PG 40:9

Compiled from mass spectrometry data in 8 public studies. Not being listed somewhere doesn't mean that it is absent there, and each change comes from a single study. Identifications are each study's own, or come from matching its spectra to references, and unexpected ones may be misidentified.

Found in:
* liver (Mus musculus) [3 studies]
* kidney (Mus musculus) [2 studies]
* blood plasma (Homo sapiens) [1 study]
* brain organoids (Homo sapiens) [1 study]
* blood plasma (Mus musculus) [1 study]
* retina (Mus musculus) [1 study]
* sciatic nerve (Mus musculus) [1 study]
* cerebral cortex (Mus musculus) [1 study]
* skeletal muscle (Mus musculus) [1 study]
* cultured cells (Trypanosoma brucei brucei) [1 study]

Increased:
* aged (112 weeks) vs young (8 weeks), in cerebral cortex of male C57BL/6J mice: 2× (n=5)